Glutamine amidotransferase like class 1 domain containing 3A (Gatd3a), Mus musculus

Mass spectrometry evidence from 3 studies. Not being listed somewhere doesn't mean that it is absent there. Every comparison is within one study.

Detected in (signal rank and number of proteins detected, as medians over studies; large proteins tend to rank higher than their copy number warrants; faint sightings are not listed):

sciatic nerve [#800 of 6800 (2 studies, 560 to 1000)]
paw skin [#1100 of 6900 (2 studies, 890 to 1400)]

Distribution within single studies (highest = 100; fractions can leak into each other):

dorsal spinal cord 100, sciatic nerve 53, dorsal root ganglion 53, paw skin 29

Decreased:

kidney of mice with hepatocyte-specific Uox deletion and control mice | liver-specific Uox knockout vs control | 1.9-fold (n=6)

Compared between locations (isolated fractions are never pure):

Mus musculus | dorsal spinal cord vs dorsal root ganglia | 1.9-fold higher (n=6)